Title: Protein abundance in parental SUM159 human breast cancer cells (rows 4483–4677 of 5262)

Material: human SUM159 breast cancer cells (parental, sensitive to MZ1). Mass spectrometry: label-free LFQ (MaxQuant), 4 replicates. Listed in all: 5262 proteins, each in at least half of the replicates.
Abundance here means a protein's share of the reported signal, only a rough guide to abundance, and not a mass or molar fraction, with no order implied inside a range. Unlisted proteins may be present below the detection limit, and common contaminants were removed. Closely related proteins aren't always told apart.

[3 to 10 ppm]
ABHD16A (Phosphatidylserine lipase ABHD16A); ABLIM1 (Actin-binding LIM protein 1); ABR (Active breakpoint cluster region-related protein); ACOX3 (Peroxisomal acyl-coenzyme A oxidase 3); ACTR6 (Actin-related protein 6); ADARB1 (Double-stranded RNA-specific editase 1); ALKBH5 (RNA demethylase ALKBH5); ANAPC10 (Anaphase-promoting complex subunit 10); ANAPC16 (Anaphase-promoting complex subunit 16); ANO6 (Anoctamin-6); ANXA3 (Annexin A3); AP3M2 (AP-3 complex subunit mu-2); AP5Z1 (AP-5 complex subunit zeta-1); APOBEC3B (DNA dC->dU-editing enzyme APOBEC-3B); ARNT (Aryl hydrocarbon receptor nuclear translocator); ASAP3 (Arf-GAP with SH3 domain, ANK repeat and PH domain-containing protein 3); ASF1B (Histone chaperone ASF1B); ASPHD1 (Aspartate beta-hydroxylase domain-containing protein 1); ATP7A (Copper-transporting ATPase 1); ATR (Serine/threonine-protein kinase ATR); B4GAT1 (Beta-1,4-glucuronyltransferase 1); BCL7B (B-cell CLL/lymphoma 7 protein family member B); BLOC1S6 (Biogenesis of lysosome-related organelles complex 1 subunit 6); CA13 (Carbonic anhydrase 13); CA9 (Carbonic anhydrase 9); CAMK2G/CAMK2B (Calcium/calmodulin-dependent protein kinase type II subunit gamma).
CANT1 (Soluble calcium-activated nucleotidase 1); CCDC32 (Coiled-coil domain-containing protein 32); CCDC71L (Coiled-coil domain-containing protein 71L); CDK17 (Cyclin-dependent kinase 17); CEP41 (Centrosomal protein of 41 kDa); CIAO2A (Cytosolic iron-sulfur assembly component 2A); CIC (Protein capicua homolog); COMMD1 (COMM domain-containing protein 1); CRISPLD2 (Cysteine-rich secretory protein LCCL domain-containing 2); CTIF (CBP80/20-dependent translation initiation factor); CTNNAL1 (Alpha-catulin); CUL7 (Cullin-7); CYP2S1 (Cytochrome P450 2S1); DBT (Lipoamide acyltransferase component of branched-chain alpha-keto acid dehydrogenase complex, mitochondrial); DDHD2 (Triacylglycerol hydrolase DDHD2); DHRS2 (Dehydrogenase/reductase SDR family member 2, mitochondrial); DHRS7B (Dehydrogenase/reductase SDR family member 7B); DNAJB2 (DnaJ homolog subfamily B member 2); DNAJC19 (Mitochondrial import inner membrane translocase subunit TIM14); EPB41L5 (Band 4.1-like protein 5); ERCC4 (DNA repair endonuclease XPF); EREG (Proepiregulin); EVI5 (Ecotropic viral integration site 5 protein homolog); EXOC6 (Exocyst complex component 6); EYA3 (Protein phosphatase EYA3); FANCD2 (Fanconi anemia group D2 protein).
FARP2 (FERM, ARHGEF and pleckstrin domain-containing protein 2); FASTKD5 (FAST kinase domain-containing protein 5, mitochondrial); FBXW11 (F-box/WD repeat-containing protein 11); FOXO3 (Forkhead box protein O3); FPGS (Folylpolyglutamate synthase, mitochondrial); GIT2 (ARF GTPase-activating protein GIT2); GPAT4 (Glycerol-3-phosphate acyltransferase 4); GPR108 (Protein GPR108); GTF2H2/GTF2H2C (General transcription factor IIH subunit 2); GTF2H3 (General transcription factor IIH subunit 3); GTPBP6 (Putative GTP-binding protein 6); HABP2 (Factor VII-activating protease); HAUS2 (HAUS augmin-like complex subunit 2); HDAC7 (Histone deacetylase 7); HEATR5B (HEAT repeat-containing protein 5B); HELLS (Lymphoid-specific helicase); HERC1 (Probable E3 ubiquitin-protein ligase HERC1); HMGN5 (High mobility group nucleosome-binding domain-containing protein 5); IFNGR1 (Interferon gamma receptor 1); INTS12 (Integrator complex subunit 12); INTS14 (Integrator complex subunit 14); KATNAL1 (Katanin p60 ATPase-containing subunit A-like 1); KATNB1 (Katanin p80 WD40 repeat-containing subunit B1); KCT2 (Keratinocyte-associated transmembrane protein 2); KIF15 (Kinesin-like protein KIF15); KIN (DNA/RNA-binding protein KIN17).
L2HGDH (L-2-hydroxyglutarate dehydrogenase, mitochondrial); LCMT2 (tRNA wybutosine-synthesizing protein 4); LSM7 (U6 snRNA-associated Sm-like protein LSm7); MADD (MAP kinase-activating death domain protein); MAGEC1 (Melanoma-associated antigen C1); MB (Myoglobin); MCM3AP (Germinal-center associated nuclear protein); MED21 (Mediator of RNA polymerase II transcription subunit 21); MED27 (Mediator of RNA polymerase II transcription subunit 27); MED9 (Mediator of RNA polymerase II transcription subunit 9); MEST (Mesoderm-specific transcript homolog protein); METTL16 (RNA N(6)-adenosine-methyltransferase METTL16); MFSD10 (Major facilitator superfamily domain-containing protein 10); MICU1 (Calcium uptake protein 1, mitochondrial); MMP2 (72 kDa type IV collagenase); MRPL55 (Large ribosomal subunit protein mL55); MRPS21 (Small ribosomal subunit protein bS21m); MTERF3 (Transcription termination factor 3, mitochondrial); MTFMT (Methionyl-tRNA formyltransferase, mitochondrial); MYH10 (Myosin-10); MYO19 (Unconventional myosin-XIX); NAB1 (NGFI-A-binding protein 1); NAB2 (NGFI-A-binding protein 2); NCAPG2 (Condensin-2 complex subunit G2); NCKIPSD (NCK-interacting protein with SH3 domain); NCOA3 (Nuclear receptor coactivator 3).
NCOR1 (Nuclear receptor corepressor 1); NDUFS8 (NADH dehydrogenase [ubiquinone] iron-sulfur protein 8, mitochondrial); NFIB (Nuclear factor 1 B-type); NHSL3 (NHS-like protein 3); NMRAL1 (NmrA-like family domain-containing protein 1); NR2C2 (Nuclear receptor subfamily 2 group C member 2); NRP2 (Neuropilin-2); NSD2 (Histone-lysine N-methyltransferase NSD2); NSUN4 (5-cytosine rRNA methyltransferase NSUN4); ODR4 (Protein odr-4 homolog); ORMDL1/ORMDL2 (ORM1-like protein 1); PACSIN3 (Protein kinase C and casein kinase substrate in neurons protein 3); PDE6D (Retinal rod rhodopsin-sensitive cGMP 3',5'-cyclic phosphodiesterase subunit delta); PDZD8 (PDZ domain-containing protein 8); PHF3 (PHD finger protein 3); PHKG2 (Phosphorylase b kinase gamma catalytic chain, liver/testis isoform); POLG (DNA polymerase subunit gamma-1); POLR3B (DNA-directed RNA polymerase III subunit RPC2); POLR3D (DNA-directed RNA polymerase III subunit RPC4); POLR3F (DNA-directed RNA polymerase III subunit RPC6); PPIL2 (RING-type E3 ubiquitin-protein ligase PPIL2); PPP2CA (Serine/threonine-protein phosphatase 2A catalytic subunit alpha isoform); PRKAB2 (5'-AMP-activated protein kinase subunit beta-2); PTDSS2 (Phosphatidylserine synthase 2); PTPN9 (Tyrosine-protein phosphatase non-receptor type 9); RAB31 (Ras-related protein Rab-31).
RAB3B (Ras-related protein Rab-3B); RANBP10 (Ran-binding protein 10); RBBP5 (Retinoblastoma-binding protein 5); RBBP6 (E3 ubiquitin-protein ligase RBBP6); RBM15B (Putative RNA-binding protein 15B); RFK (Riboflavin kinase); RHPN2 (Rhophilin-2); RMC1 (Regulator of MON1-CCZ1 complex); RNASEH2C (Ribonuclease H2 subunit C); RNASET2 (Ribonuclease T2); RNF181 (E3 ubiquitin-protein ligase RNF181); RNF5 (E3 ubiquitin-protein ligase RNF5); RPP25L (Ribonuclease P protein subunit p25-like protein); RPS6KA4 (Ribosomal protein S6 kinase alpha-4); RSRC1 (Serine/Arginine-related protein 53); SENP1 (Sentrin-specific protease 1); SEPHS2 (Selenide, water dikinase 2); SIPA1L3 (Signal-induced proliferation-associated 1-like protein 3); SLC30A5 (Proton-coupled zinc antiporter SLC30A5); SLC35A2 (UDP-galactose translocator); SMAD3 (Mothers against decapentaplegic homolog 3); STK3 (Serine/threonine-protein kinase 3); STK39 (STE20/SPS1-related proline-alanine-rich protein kinase); SUMF1 (Formylglycine-generating enzyme); SURF1 (Surfeit locus protein 1); SYNJ1 (Synaptojanin-1).
TAF10 (Transcription initiation factor TFIID subunit 10); TANK (TRAF family member-associated NF-kappa-B activator); TASOR (Protein TASOR); TBC1D10A (TBC1 domain family member 10A); TBCEL (Tubulin-specific chaperone cofactor E-like protein); TBL1X (F-box-like/WD repeat-containing protein TBL1X); TDRD7 (Tudor domain-containing protein 7); TFAP2A/TFAP2E/TFAP2B (Transcription factor AP-2-alpha); TIMM17A (Mitochondrial import inner membrane translocase subunit Tim17-A); TMEM231 (Transmembrane protein 231); TPRG1L (Tumor protein p63-regulated gene 1-like protein); TRAPPC13 (Trafficking protein particle complex subunit 13); TRIM24 (Transcription intermediary factor 1-alpha); TRIM3 (Tripartite motif-containing protein 3); TRMT2A (tRNA (uracil-5-)-methyltransferase homolog A); TSEN15 (tRNA-splicing endonuclease subunit Sen15); TSPYL1 (Testis-specific Y-encoded-like protein 1); TSSC4 (U5 small nuclear ribonucleoprotein TSSC4); TTC17 (Tetratricopeptide repeat protein 17); TXNDC15 (Thioredoxin domain-containing protein 15); TXNL4A (Thioredoxin-like protein 4A); UBR3 (E3 ubiquitin-protein ligase UBR3); UCKL1 (Uridine-cytidine kinase-like 1); USP16 (Ubiquitin carboxyl-terminal hydrolase 16); VASN (Vasorin); VPS13A (Intermembrane lipid transfer protein VPS13A).
VPS25 (Vacuolar protein-sorting-associated protein 25); VPS37A (Vacuolar protein sorting-associated protein 37A); VSNL1 (Visinin-like protein 1); WASHC2A (WASH complex subunit 2A); WDR62 (WD repeat-containing protein 62); WIZ (Protein Wiz); YPEL5 (Protein yippee-like 5); ZFAND1 (AN1-type zinc finger protein 1); ZMYM3 (Zinc finger MYM-type protein 3); ZNF512 (Zinc finger protein 512); ZNF800 (Zinc finger protein 800); ZNG1A/ZNG1B/ZNG1E/… (Zinc-regulated GTPase metalloprotein activator 1A); ZWINT (Outer kinetochore KNL1 complex subunit ZWINT).